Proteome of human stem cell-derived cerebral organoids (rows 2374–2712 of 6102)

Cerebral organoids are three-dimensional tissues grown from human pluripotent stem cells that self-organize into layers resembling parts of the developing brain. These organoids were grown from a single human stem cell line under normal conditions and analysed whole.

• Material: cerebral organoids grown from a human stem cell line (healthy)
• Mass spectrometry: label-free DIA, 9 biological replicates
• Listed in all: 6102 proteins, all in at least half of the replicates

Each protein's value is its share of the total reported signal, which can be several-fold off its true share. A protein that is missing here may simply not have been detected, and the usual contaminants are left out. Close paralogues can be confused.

• Uncharacterized protein FLJ45252 (Q6ZSR9)  25 ppm
• HMGN3  25 ppm
• SPIN1  25 ppm
• PGRMC2  25 ppm
• ARHGAP1  25 ppm
• NFYC  25 ppm
• SSC5D  25 ppm
• UACA  25 ppm
• KCNK10  25 ppm
• EMG1  25 ppm
• SYNM  25 ppm
• QARS1  25 ppm
• ITPKB  25 ppm
• COL4A5  25 ppm
• LUC7L  25 ppm
• DYNLT1  25 ppm
• PAK3  24 ppm
• RANGAP1  24 ppm
• TSC22D2  24 ppm
• FAT1  24 ppm, seen in 8 of 9
• VPS11  24 ppm
• PALM2AKAP2  24 ppm
• ASPSCR1  24 ppm
• EXOG  24 ppm
• LIMCH1  24 ppm
• IGF2BP1  24 ppm
• DPF2  24 ppm
• RAD50  24 ppm
• PHB2  24 ppm
• TRAPPC4  24 ppm
• TTYH3  24 ppm
• GTPBP4  24 ppm
• NUMB  24 ppm
• LAMC3  24 ppm
• CUL1  24 ppm
• WBP2  24 ppm
• RBM4  24 ppm
• SEC23IP  24 ppm
• MRPL44  24 ppm
• CSNK1E  24 ppm
• STAM2  24 ppm
• EIF5B  24 ppm
• NUFIP2  24 ppm
• PRTFDC1  24 ppm
• SRR  24 ppm
• RPS23  24 ppm
• EPHX1  24 ppm
• IQGAP1  24 ppm
• SASS6  24 ppm, seen in 6 of 9
• QTRT2  24 ppm
• PLEKHA6  24 ppm
• VPS35L  24 ppm
• POP1  24 ppm
• PCBD2  24 ppm
• CACYBP  24 ppm
• TGFB1I1  24 ppm
• MRPL18  24 ppm
• SULF1  24 ppm
• IQGAP2  23 ppm
• CBLN1  23 ppm
• OGFR  23 ppm
• PLXNA1  23 ppm
• WIZ  23 ppm
• UAP1  23 ppm
• RAP2A/RAP2B/RAP2C  23 ppm
• GOLM1  23 ppm
• TOX4  23 ppm
• NEDD1  23 ppm
• SDSL  23 ppm
• SNAPIN  23 ppm
• OSTF1  23 ppm
• SCCPDH  23 ppm
• FNBP1L  23 ppm
• BLVRA  23 ppm
• WNT2B  23 ppm
• ANKZF1  23 ppm
• UQCRC1  23 ppm
• MSRA  23 ppm
• THNSL1  23 ppm
• VDAC3  23 ppm
• TXLNG  23 ppm
• RPL35  23 ppm
• ZSCAN18  23 ppm
• CEP170B  23 ppm
• MRPL28  23 ppm
• EXOSC7  23 ppm
• RNASET2  23 ppm
• PLEKHA7  23 ppm
• PCK2  23 ppm
• MAPRE2  23 ppm
• PYCR1  23 ppm
• ACOX2  23 ppm
• SLC25A4  23 ppm
• DCTN1  23 ppm
• TRIOBP  23 ppm
• LRRFIP2  23 ppm
• POU2F1  23 ppm
• SEPTIN8  23 ppm
• RAB1C/RAB1B  23 ppm
• TUFT1  23 ppm
• SCAF11  23 ppm
• DDX42  23 ppm
• SRP54  23 ppm
• PIP4K2C  23 ppm
• RAI14  23 ppm
• EFEMP1  23 ppm
• SEH1L  22 ppm
• AHSA1  22 ppm
• MRPL22  22 ppm
• VEGFA  22 ppm
• CNTN2  22 ppm
• UBE2D3/UBE2D2  22 ppm
• HSPA13  22 ppm
• PRMT6  22 ppm
• ATP6V1H  22 ppm
• PHACTR4  22 ppm
• SLAIN2  22 ppm
• PAAF1  22 ppm
• DCC  22 ppm
• XDH  22 ppm, seen in 5 of 9
• ZFP64  22 ppm
• TRIM21  22 ppm
• ACOT8  22 ppm
• YBX3  22 ppm
• RAB3B  22 ppm
• DST  22 ppm
• MRPL21  22 ppm
• MINK1  22 ppm
• ADA  22 ppm
• PLXNB1  22 ppm
• NFATC2IP  22 ppm
• NRF1  22 ppm
• DKK3  22 ppm
• POSTN  22 ppm, seen in 6 of 9
• EXOSC5  22 ppm
• THOC3  22 ppm
• CSNK1D/CSNK1E  22 ppm
• RIPK1  22 ppm
• ARHGAP21  22 ppm
• PPP1R18  22 ppm
• CUL5  22 ppm
• CA11  22 ppm
• CFAP36  22 ppm
• ZEB1  22 ppm
• ACSF2  22 ppm
• RAB8A  22 ppm
• RBMXL1  22 ppm
• PSME4  22 ppm
• CHMP4A  22 ppm
• DUS2  22 ppm
• ACADS  22 ppm
• FKBP9  22 ppm
• CAD  22 ppm
• PDLIM7  22 ppm
• GFER  22 ppm
• NUDT1  22 ppm
• HEXIM1  22 ppm
• EPPK1  22 ppm
• WIPF3  22 ppm
• UBR7  22 ppm
• ROBO2  22 ppm
• MDC1  21 ppm
• TERF2  21 ppm
• PPP1R10  21 ppm
• SERPINB1  21 ppm
• MOV10  21 ppm
• FBXO22  21 ppm
• MRPL1  21 ppm
• SETD7  21 ppm
• CHD7  21 ppm, seen in 8 of 9
• STXBP3  21 ppm
• RSL1D1  21 ppm
• RAB4A  21 ppm
• GLIPR2  21 ppm
• RENBP  21 ppm
• OSBPL1A  21 ppm
• P3H1  21 ppm
• EIF2B2  21 ppm
• NUP93  21 ppm
• SASH1  21 ppm
• DGKZ  21 ppm
• CIC  21 ppm
• ATXN10  21 ppm
• SUPT6H  21 ppm
• NELFE  21 ppm
• NTMT1  21 ppm
• RAB1B  21 ppm
• SMG9  21 ppm
• PLTP  21 ppm
• EXOC7  21 ppm
• ZPR1  21 ppm
• COX5B  21 ppm
• EPS15  21 ppm
• GNAQ  21 ppm
• NME3  21 ppm
• NAV1  21 ppm
• FNTB  21 ppm
• WDR26  21 ppm
• IGBP1  21 ppm
• ACTL6B  21 ppm
• ADSS1  21 ppm
• CYFIP1  21 ppm
• POGLUT2  21 ppm
• EIF4A1  21 ppm
• PABPC5  21 ppm
• PTK2  21 ppm
• SUDS3  21 ppm
• NPC2  21 ppm
• ARFGAP2  21 ppm
• ABCC1  21 ppm
• FAM169A  21 ppm
• ARL6IP4  21 ppm
• KLHDC8B  21 ppm, seen in 8 of 9
• SLC2A3  21 ppm
• PPM1E  21 ppm
• TSSC4  21 ppm
• PLCH1  21 ppm
• DDX19A/DDX19B  21 ppm
• KIF21A  21 ppm
• PGGHG  21 ppm
• CCDC97  21 ppm
• SRPK1  20 ppm
• PRKCA  20 ppm
• MMP2  20 ppm
• FLYWCH2  20 ppm
• THOC6  20 ppm
• MPRIP  20 ppm
• CWC27  20 ppm
• RNF40  20 ppm
• FRG1  20 ppm
• NME7  20 ppm
• KAZN  20 ppm
• NAT10  20 ppm
• ATP5ME  20 ppm, seen in 8 of 9
• ARFGAP1  20 ppm
• RRM1  20 ppm
• INTS13  20 ppm
• BTD  20 ppm
• DNAJC6  20 ppm
• MAPK10  20 ppm
• CELF4  20 ppm
• ROCK1  20 ppm
• HDAC8  20 ppm
• P3H3  20 ppm
• ASMTL  20 ppm
• ADARB1  20 ppm
• XIAP  20 ppm
• MRPL47  20 ppm
• RBM17  20 ppm
• MEAK7  20 ppm
• NUP50  20 ppm
• URI1  20 ppm
• IGSF3  20 ppm
• MSI2  20 ppm
• GALNT2  20 ppm
• PRCC  20 ppm
• IGF2R  20 ppm
• POLR2F  20 ppm
• PMVK  20 ppm
• RPL36A/RPL36AL  20 ppm
• HS1BP3  20 ppm
• ABCE1  20 ppm
• SMG8  20 ppm
• CRB2  20 ppm
• ITGA6  20 ppm
• PRPF38A  20 ppm
• GLA  20 ppm
• TTLL12  20 ppm
• WDR12  20 ppm
• CADM3  20 ppm
• NDUFA2  20 ppm
• FOXK2  20 ppm
• SNIP1  20 ppm
• MRPL4  20 ppm
• AKR1C2  20 ppm
• TSTD1  20 ppm
• ZNF185  20 ppm
• PCYOX1L  20 ppm
• TACC2  20 ppm
• MRTFB  20 ppm
• CHMP6  20 ppm
• MT-CO2  20 ppm
• SCO1  20 ppm
• VGF  20 ppm
• FAU  20 ppm
• S100A16  20 ppm
• NHSL2  20 ppm
• STK17A  20 ppm, seen in 8 of 9
• BRCC3  20 ppm
• ABLIM2  20 ppm
• RBBP6  20 ppm
• VAPB  20 ppm
• PTPRA  20 ppm
• CALCOCO1  20 ppm
• SVIL  20 ppm
• MYOM3  20 ppm, seen in 5 of 9
• OLFML1  20 ppm
• CAMSAP1  19 ppm
• MAPK14  19 ppm
• SSU72  19 ppm
• NAA15  19 ppm
• RPS13  19 ppm
• AAMDC  19 ppm
• EPN3/EPN1  19 ppm
• NCAM2  19 ppm
• IGLON5  19 ppm, seen in 8 of 9
• CCDC91  19 ppm
• CPNE1  19 ppm
• CHDH  19 ppm
• RTN3  19 ppm
• COL14A1  19 ppm
• GLB1L  19 ppm
• EBNA1BP2  19 ppm
• YTHDF2  19 ppm, seen in 8 of 9
• OGT  19 ppm
• LDHD  19 ppm
• NUDT16  19 ppm
• CDK5  19 ppm
• CIAO2A  19 ppm
• AP1M1  19 ppm
• NLE1  19 ppm
• MMAA  19 ppm
• BZW2  19 ppm
• LYRM7  19 ppm
• EIF2A  19 ppm
• MVP  19 ppm
• ARFGEF3  19 ppm
• CETN2  19 ppm
• FNBP1  19 ppm
• RAB6B  19 ppm
• EIF1AX  19 ppm
• FGF2  19 ppm
• GATB  19 ppm
• TOR1AIP1  19 ppm
• ATP2B4  19 ppm
• TNS3  19 ppm, seen in 7 of 9
• GNL1  19 ppm
• ACP6  19 ppm
• FABP3  19 ppm